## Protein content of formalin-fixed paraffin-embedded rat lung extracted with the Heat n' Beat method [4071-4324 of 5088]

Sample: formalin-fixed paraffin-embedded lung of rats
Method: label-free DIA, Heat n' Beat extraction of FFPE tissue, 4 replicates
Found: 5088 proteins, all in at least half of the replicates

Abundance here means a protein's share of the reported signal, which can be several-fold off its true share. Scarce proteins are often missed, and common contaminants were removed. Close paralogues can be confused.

Cdk5 (Cyclin-dependent kinase 5): 7.9 ppm; Odr4 (Protein odr-4 homolog): 7.9 ppm; Rassf2 (Ras association domain-containing protein 2): 7.9 ppm; Prkch (Protein kinase C eta type): 7.9 ppm; Commd8 (COMM domain containing 8): 7.9 ppm; Larp4b (La ribonucleoprotein 4B): 7.9 ppm; Hoxa5 (Homeobox protein Hox-A5): 7.9 ppm; Sncg (Synuclein, gamma): 7.9 ppm; Cnot9 (CCR4-NOT transcription complex subunit 9): 7.9 ppm; Tfcp2: 7.9 ppm; Ppcs (Phosphopantothenate--cysteine ligase): 7.9 ppm.
Nudt4 (Diphosphoinositol polyphosphate phosphohydrolase 2): 7.9 ppm; Ranbp9 (RAN binding protein 9): 7.9 ppm; Pde3a (cGMP-inhibited 3',5'-cyclic phosphodiesterase 3A): 7.9 ppm; Rfc1 (Replication factor C subunit 1): 7.9 ppm; Mff (Mitochondrial fission factor): 7.9 ppm; Mov10 (RNA helicase): 7.8 ppm; Exosc2 (Exosome complex component RRP4): 7.8 ppm; Mrpl37 (Large ribosomal subunit protein mL37): 7.8 ppm; Dusp23 (Dual specificity protein phosphatase 23): 7.8 ppm; Grwd1 (Glutamate-rich WD repeat-containing protein 1): 7.8 ppm; Mrpl49 (Large ribosomal subunit protein mL49): 7.8 ppm.
Clca1 (Calcium-activated chloride channel regulator 1): 7.8 ppm; Pigk (GPI-anchor transamidase): 7.8 ppm; Ahsp (Alpha hemoglobin stabilizing protein): 7.8 ppm; Gtf2e2 (Transcription initiation factor IIE subunit beta): 7.8 ppm; Paip2 (Polyadenylate-binding protein-interacting protein 2): 7.8 ppm; Mpc1 (Mitochondrial pyruvate carrier 1): 7.8 ppm; Coq6 (Ubiquinone biosynthesis monooxygenase COQ6, mitochondrial): 7.8 ppm; Tmed8: 7.8 ppm; Pkig (cAMP-dependent protein kinase inhibitor gamma): 7.8 ppm; Kyat3 (Kynurenine--oxoglutarate transaminase 3): 7.8 ppm; Pla2g6 (85/88 kDa calcium-independent phospholipase A2): 7.8 ppm.
Taf5 (Transcription initiation factor TFIID subunit 5): 7.8 ppm; P2rx7 (P2X purinoceptor 7): 7.8 ppm; Xpot (Exportin-T): 7.7 ppm; Dnah1 (Dynein axonemal heavy chain 1): 7.7 ppm; Zmynd10 (Zinc finger MYND domain-containing protein 10): 7.7 ppm; Gtf2f2 (General transcription factor IIF subunit 2): 7.7 ppm; Mtfr1l (Mitochondrial fission regulator 1-like): 7.7 ppm; Csrp2 (Cysteine and glycine-rich protein 2): 7.7 ppm; Zbed5 (Zinc finger BED-type containing 5): 7.7 ppm; Uqcc2 (Ubiquinol-cytochrome-c reductase complex assembly factor 2): 7.7 ppm; Ubac2 (Ubiquitin-associated domain-containing protein 2): 7.7 ppm.
Ifit1bl (Interferon-induced protein with tetratricopeptide repeats 1B-like): 7.7 ppm; Sirt5 (NAD-dependent protein deacylase sirtuin-5, mitochondrial): 7.7 ppm; Kat7 (Histone acetyltransferase KAT7): 7.7 ppm; Nipbl (Nipped-B protein): 7.7 ppm; Tha1 (Threonine aldolase 1): 7.7 ppm; Tsr1 (Pre-rRNA-processing protein TSR1 homolog): 7.7 ppm; Arid1a (AT-rich interaction domain 1A): 7.7 ppm; Mrps27: 7.6 ppm; Ilkap (Integrin-linked kinase-associated serine/threonine phosphatase 2C): 7.6 ppm; Mtres1 (Mitochondrial transcription rescue factor 1): 7.6 ppm; Mrpl9 (Large ribosomal subunit protein bL9m): 7.6 ppm.
Entpd5 (Ectonucleoside triphosphate diphosphohydrolase 5): 7.6 ppm; Rpp30 (Ribonuclease P/MRP subunit p30): 7.6 ppm; Gapdhl6 (glyceraldehyde-3-phosphate dehydrogenase (phosphorylating)): 7.6 ppm; Ptpmt1 (Phosphatidylglycerophosphatase and protein-tyrosine phosphatase 1): 7.6 ppm; Akap8 (A-kinase anchor protein 8): 7.6 ppm; Ppox (Amine oxidase): 7.6 ppm; Mrpl18 (Large ribosomal subunit protein uL18m): 7.6 ppm; Coq3 (Ubiquinone biosynthesis O-methyltransferase, mitochondrial): 7.6 ppm; Wdr91 (WD repeat-containing protein 91): 7.6 ppm; Ak8 (Adenylate kinase 8): 7.6 ppm; Tssc4 (U5 small nuclear ribonucleoprotein TSSC4): 7.5 ppm.
Trmu (Mitochondrial tRNA-specific 2-thiouridylase 1): 7.5 ppm; Mrpl23 (Large ribosomal subunit protein uL23m): 7.5 ppm; Bid (BH3-interacting domain death agonist): 7.5 ppm; Phlpp1 (PH domain leucine-rich repeat protein phosphatase 1): 7.5 ppm; Fads1 (Acyl-CoA (8-3)-desaturase): 7.5 ppm; Atg16l1 (Autophagy-related protein 16-1): 7.5 ppm; ENSRNOG00000069456 (Nicotinamide riboside kinase 1): 7.5 ppm; Nelfe (Negative elongation factor E): 7.5 ppm; Hif1an (Hypoxia inducible factor 1 subunit alpha inhibitor): 7.5 ppm; Ptprj: 7.5 ppm; Lama1: 7.5 ppm.
Timm17b (Translocase of inner mitochondrial membrane 17b): 7.4 ppm; Abcc1 (Multidrug resistance-associated protein 1): 7.4 ppm; Ints1 (Integrator complex subunit 1): 7.4 ppm; Cd109 (CD109 antigen): 7.4 ppm; Unc13d (Protein unc-13 homolog D): 7.4 ppm; Cdk16 (cyclin-dependent kinase): 7.4 ppm; Rwdd1 (RWD domain-containing protein 1): 7.4 ppm; Wdr62 (WD repeat domain 62): 7.4 ppm; Rnf2 (E3 ubiquitin-protein ligase RING2): 7.4 ppm; Kiaa2013: 7.4 ppm; Pnpt1 (polyribonucleotide nucleotidyltransferase): 7.4 ppm.
Nup58 (Nucleoporin p58/p45): 7.4 ppm; Arih2 (E3 ubiquitin-protein ligase ARIH2): 7.4 ppm; Gls2 (Glutaminase liver isoform, mitochondrial): 7.4 ppm; Ppp6r2 (Protein phosphatase 6, regulatory subunit 2): 7.3 ppm; Cdk9 (Cyclin-dependent kinase 9): 7.3 ppm; Jph2 (Junctophilin-2): 7.3 ppm; Taf9 (Transcription initiation factor TFIID subunit 9): 7.3 ppm; Papln (Papilin): 7.3 ppm; Clpb (ClpB family mitochondrial disaggregase): 7.3 ppm; Gga2 (Golgi associated, gamma adaptin ear containing, ARF binding protein 2): 7.3 ppm; Pes1 (Pescadillo homolog): 7.3 ppm.
Rab11fip5 (Rab11 family-interacting protein 5): 7.3 ppm; Map2k3 (mitogen-activated protein kinase kinase): 7.3 ppm; Hectd4 (HECT domain E3 ubiquitin protein ligase 4): 7.3 ppm; Rwdd4 (RWD domain-containing protein 4): 7.3 ppm; Armc6 (Armadillo repeat containing 6): 7.3 ppm; Rrm1 (Ribonucleoside-diphosphate reductase): 7.3 ppm; Anapc2 (Anaphase-promoting complex subunit 2): 7.3 ppm; Gga3 (ADP-ribosylation factor-binding protein GGA3): 7.3 ppm; Ndufa8 (NADH dehydrogenase [ubiquinone] 1 alpha subcomplex subunit 8): 7.2 ppm; Selenop (Selenoprotein P): 7.2 ppm; Faah (Fatty-acid amide hydrolase 1): 7.2 ppm.
Meak7 (MTOR-associated protein MEAK7): 7.2 ppm; ENSRNOG00000067551: 7.2 ppm; Dmxl2 (Dmx-like 2): 7.2 ppm; Casp9 (Caspase-9): 7.2 ppm; Hectd1 (E3 ubiquitin-protein ligase): 7.2 ppm; Fyb1 (FYN-binding protein 1): 7.2 ppm; Clcc1 (Chloride channel CLIC-like protein 1): 7.2 ppm; Akt1s1 (AKT1 substrate 1): 7.2 ppm; Cdh11 (Cadherin 11): 7.2 ppm; Zdhhc13: 7.2 ppm; Ypel5: 7.2 ppm.
Dnal1 (Dynein axonemal light chain 1): 7.2 ppm; Cpd (Carboxypeptidase D): 7.1 ppm; Mcfd2 (Multiple coagulation factor deficiency protein 2 homolog): 7.1 ppm; Abca5 (Cholesterol transporter ABCA5): 7.1 ppm; Xrcc6 (5'-deoxyribose-5-phosphate lyase Ku70): 7.1 ppm; Prodh (Proline dehydrogenase): 7.1 ppm; Ark2n (Arkadia (RNF111) N-terminal like PKA signaling regulator 2N): 7.1 ppm; Nle1 (Notchless protein homolog 1): 7.1 ppm; Wdr45b (WD repeat domain phosphoinositide-interacting protein 3): 7.1 ppm; Nop10 (H/ACA ribonucleoprotein complex subunit 3): 7.1 ppm; Pdlim4 (PDZ and LIM domain 4): 7.1 ppm.
Ints9 (Integrator complex subunit 9): 7.1 ppm; Zfand6 (AN1-type zinc finger protein 6): 7.1 ppm; Rhot2 (Mitochondrial Rho GTPase 2): 7.1 ppm; Naprt (Nicotinate phosphoribosyltransferase): 7.1 ppm; Tigar (Fructose-2,6-bisphosphatase TIGAR): 7.1 ppm; Smpd2 (Sphingomyelin phosphodiesterase 2): 7.1 ppm; Golga1 (Golgin subfamily A member 1): 7.1 ppm; Dpp8 (dipeptidyl-peptidase IV): 7.1 ppm; Rbm22 (Pre-mRNA-splicing factor RBM22): 7.1 ppm; Arhgef10 (Rho guanine nucleotide exchange factor 10): 7.1 ppm; Gcc2 (GRIP and coiled-coil domain-containing protein 2): 7.1 ppm.
Ushbp1 (Harmonin-binding protein USHBP1): 7 ppm; Amfr (E3 ubiquitin-protein ligase AMFR): 7 ppm; Otud7b (ubiquitinyl hydrolase 1): 7 ppm; Slc1a1 (Excitatory amino acid transporter 3): 7 ppm; Atp7a (Copper-transporting ATPase 1): 7 ppm; Vps37a (VPS37A subunit of ESCRT-I): 7 ppm; Mcat (Malonyl-CoA-acyl carrier protein transacylase): 7 ppm; Sh3bgrl2 (SH3 domain-binding glutamic acid-rich-like protein): 7 ppm; Coa4: 7 ppm; Cys1 (Cystin 1): 7 ppm; Mrpl46 (Large ribosomal subunit protein mL46): 7 ppm.
Dpm1 (Dolichol-phosphate mannosyltransferase subunit 1): 7 ppm; Txnl4a (Thioredoxin-like protein): 7 ppm; Itgb6 (Integrin beta-6): 7 ppm; Acbd5 (Acyl-CoA-binding domain-containing protein 5): 7 ppm; Wdr54 (WD repeat domain 54): 7 ppm; C5h1orf50 (Similar to human chromosome 1 open reading frame 50): 7 ppm; Inpp5b (Type II inositol 1,4,5-trisphosphate 5-phosphatase): 7 ppm; Nif3l1 (NIF3-like protein 1): 7 ppm; Dhx36 (ATP-dependent DNA/RNA helicase DHX36): 6.9 ppm; Ndufaf5 (Arginine-hydroxylase NDUFAF5, mitochondrial): 6.9 ppm; Vamp7 (Vesicle-associated membrane protein 7): 6.9 ppm.
Neo1 (Neogenin): 6.9 ppm; Emc3 (ER membrane protein complex subunit 3): 6.9 ppm; Rab22a (RAB22A, member RAS oncogene family): 6.9 ppm; Micos13 (MICOS complex subunit MIC13): 6.9 ppm; Ash2l (ASH2 like histone lysine methyltransferase complex subunit): 6.9 ppm; Fndc3a (Fibronectin type-III domain-containing protein 3A): 6.9 ppm; Cyp2s1 (Cytochrome P450): 6.9 ppm; Vipas39 (Spermatogenesis-defective protein 39 homolog): 6.9 ppm; Tax1bp1 (Tax1-binding protein 1 homolog): 6.9 ppm; Hexim1 (Protein HEXIM1): 6.9 ppm; Pten (Phosphatidylinositol 3,4,5-trisphosphate 3-phosphatase and dual-specificity protein phosphatase PTEN): 6.9 ppm.
Fam98c (Family with sequence similarity 98, member C): 6.9 ppm; Plod1 (Procollagen-lysine,2-oxoglutarate 5-dioxygenase 1): 6.9 ppm; Atg4b (Cysteine protease ATG4B): 6.9 ppm; Ranbp10 (RAN binding protein 10): 6.9 ppm; Akap17a (A-kinase anchoring protein 17A): 6.8 ppm; Specc1 (Sperm antigen with calponin homology and coiled-coil domains 1): 6.8 ppm; Tmx2 (Thioredoxin-related transmembrane protein 2): 6.8 ppm; Bltp3a (Bridge-like lipid transfer protein family member 3A): 6.8 ppm; Yrdc (Threonylcarbamoyl-AMP synthase): 6.8 ppm; Ppp1r21: 6.8 ppm; Pip4p1 (Type 1 phosphatidylinositol 4,5-bisphosphate 4-phosphatase): 6.8 ppm.
Snca (Alpha-synuclein): 6.8 ppm; Ppp4r3a (SMEK homolog 1): 6.8 ppm; Dpysl5 (Dihydropyrimidinase-related protein 5): 6.8 ppm; Bbs1: 6.8 ppm; Hacl1 (2-hydroxyacyl-CoA lyase 1): 6.8 ppm; Usp8 (Ubiquitin carboxyl-terminal hydrolase 8): 6.8 ppm; Myo5a: 6.8 ppm; Abcb7 (Iron-sulfur clusters transporter ABCB7, mitochondrial): 6.8 ppm; Msrb2 (Methionine-R-sulfoxide reductase B2, mitochondrial): 6.8 ppm; Spata6 (Spermatogenesis-associated protein 6): 6.8 ppm; Atr (Serine/threonine-protein kinase ATR): 6.8 ppm.
Shroom2 (Protein Shroom2): 6.8 ppm; Tpcn1 (Two pore calcium channel protein 1): 6.8 ppm; Ptcd3 (Small ribosomal subunit protein mS39): 6.8 ppm; Siglec1 (Sialoadhesin): 6.8 ppm; Spint1 (Kunitz-type protease inhibitor 1): 6.8 ppm; Cep131 (Centrosomal protein 131): 6.8 ppm; Padi2 (Protein-arginine deiminase type-2): 6.8 ppm; Cbfb (Core-binding factor subunit beta): 6.7 ppm; Zfp638 (Zinc finger protein 638): 6.7 ppm; Cap2 (Adenylyl cyclase-associated protein 2): 6.7 ppm; Card19 (Caspase recruitment domain-containing protein 19): 6.7 ppm.
Cep170 (Centrosomal protein of 170 kDa): 6.7 ppm; Dhodh (Dihydroorotate dehydrogenase (quinone), mitochondrial): 6.7 ppm; Sumf1 (Sulfatase modifying factor 1): 6.7 ppm; Mboat7 (Leukocyte receptor cluster member 4): 6.7 ppm; Clptm1: 6.7 ppm; Rbm33 (RNA-binding protein 33): 6.7 ppm; Sowahc (Sosondowah ankyrin repeat domain family member C): 6.7 ppm; Abcg3l3 (ATP-binding cassette, subfamily G (WHITE), member 3-like 3): 6.7 ppm; S100b (Protein S100-B): 6.7 ppm; Agpat1 (1-acyl-sn-glycerol-3-phosphate acyltransferase): 6.7 ppm; Ints4 (Integrator complex subunit 4): 6.7 ppm.
Itprid2 (ITPR interacting domain containing 2): 6.7 ppm; Alkbh3 (Alpha-ketoglutarate-dependent dioxygenase alkB homolog 3): 6.7 ppm; Snrnp27: 6.7 ppm; Gtf3c3 (General transcription factor IIIC subunit 3): 6.7 ppm; Exoc6b (Exocyst complex component): 6.7 ppm; Leo1 (RNA polymerase-associated protein LEO1): 6.7 ppm; Aamdc (Mth938 domain-containing protein): 6.7 ppm; Irag1 (Inositol 1,4,5-triphosphate receptor associated 1): 6.7 ppm; Tp53bp1 (TP53-binding protein 1): 6.7 ppm; Cox7c (Cytochrome c oxidase subunit 7C, mitochondrial): 6.6 ppm; Gtf3c1 (General transcription factor 3C polypeptide 1): 6.6 ppm.
Ppil4 (Peptidyl-prolyl cis-trans isomerase): 6.6 ppm; Pip5k1a (Phosphatidylinositol-4-phosphate 5-kinase, type 1, alpha): 6.6 ppm; Bdh1 (D-beta-hydroxybutyrate dehydrogenase, mitochondrial): 6.6 ppm; Zfp593 (Zinc finger protein 593): 6.6 ppm; Smad3 (Mothers against decapentaplegic homolog 3): 6.6 ppm; Nipsnap3a (Nipsnap homolog 3A (C. elegans)): 6.6 ppm; Gosr1 (Golgi SNAP receptor complex member 1): 6.6 ppm; Mtmr1 (phosphatidylinositol-3,5-bisphosphate 3-phosphatase): 6.6 ppm; Arhgef11 (Rho guanine nucleotide exchange factor 11): 6.6 ppm; Sympk (Symplekin scaffold protein): 6.6 ppm; Dph2 (2-(3-amino-3-carboxypropyl)histidine synthase subunit 2): 6.6 ppm.
Fbxw17 (F-box and WD-40 domain protein 17): 6.6 ppm; Smad1 (Mothers against decapentaplegic homolog 1): 6.6 ppm; Rogdi (Protein rogdi homolog): 6.6 ppm; Fyttd1 (UAP56-interacting factor): 6.5 ppm; Ahr (Aryl hydrocarbon receptor): 6.5 ppm; Ndufb1 (NADH dehydrogenase [ubiquinone] 1 beta subcomplex subunit 1): 6.5 ppm; Stag2 (Cohesin subunit SA): 6.5 ppm; Fbxo30 (F-box only protein 30): 6.5 ppm; Cybc1 (Cytochrome b-245 chaperone 1): 6.5 ppm; Agpat4 (1-acyl-sn-glycerol-3-phosphate acyltransferase delta): 6.5 ppm; Emc4 (ER membrane protein complex subunit 4): 6.5 ppm.
Fbxo3 (F-box only protein 3): 6.5 ppm.